# Iron and phosphorus co-limitation versus iron limitation alone in Trichodesmium erythraeum IMS101 at 380 ppm CO2

Both cultures come from a Trichodesmium erythraeum IMS101 line selected at 380 ppm CO2 and kept for about a year under iron and phosphorus co-limitation (10 nM iron, 0.25 µM phosphate). The iron-limited cultures were subcultures given phosphate to 10 µM and grown for about two more months. The comparison therefore shows what persistent phosphorus scarcity adds on top of iron limitation.

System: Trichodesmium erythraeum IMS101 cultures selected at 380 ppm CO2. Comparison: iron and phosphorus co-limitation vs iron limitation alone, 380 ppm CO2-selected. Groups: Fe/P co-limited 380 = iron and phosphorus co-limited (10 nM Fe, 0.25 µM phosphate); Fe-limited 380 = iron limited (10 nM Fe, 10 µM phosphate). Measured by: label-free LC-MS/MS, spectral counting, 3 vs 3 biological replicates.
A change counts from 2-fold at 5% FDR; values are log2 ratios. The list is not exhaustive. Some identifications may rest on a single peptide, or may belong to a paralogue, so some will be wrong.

Of 1906 proteins tested, 11 were higher and 1 lower in “Fe/P co-limited 380” than in “Fe-limited 380”.

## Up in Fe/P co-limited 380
gi|113477299 – hypothetical protein: +4.6, 3/3 agree, q=1e-06
gi|113474026 – peptidase S8/S53 subtilisin kexin sedolisin: +2.4, 3/3 agree, q=0.05
gi|113477034 – phosphate ABC transporter substrate-binding protein: +2.1, 3/3 agree, q=0.005
gi|113476970 – hemolysin-type calcium-binding protein: +2.1, 3/3 agree, q=5e-05
gi|113478319 – phosphonate ABC transporter periplasmic phosphonate-binding protein: +1.9, 3/3 agree, q=0.002
gi|113477691 – Ferritin and Dps: +1.6, 3/3 agree, q=0.05
gi|113476371 – glycerophosphoryl diester phosphodiesterase: +1.0, 3/3 agree, q=0.03

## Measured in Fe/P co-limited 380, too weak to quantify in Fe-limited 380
gi|113478329 – phosphonate metabolism protein PhnM: 3/3 replicates
gi|113478325 – phosphonate metabolism protein: 3/3 replicates
gi|113478327 – ABC transporter-like protein: 3/3 replicates
gi|113477816 – peptidase S1 and S6, chymotrypsin/Hap: 3/3 replicates

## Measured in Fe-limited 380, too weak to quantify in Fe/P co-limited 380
gi|113475235 – hypothetical protein: 3/3 replicates

Phosphate and phosphonate ABC transporter binding proteins, phosphonate metabolism proteins and a glycerophosphoryl diester phosphodiesterase are all higher in the co-limited cultures. These proteins scavenge phosphorus from inorganic and organic sources. An uncharacterized protein shows the largest measured fold increase.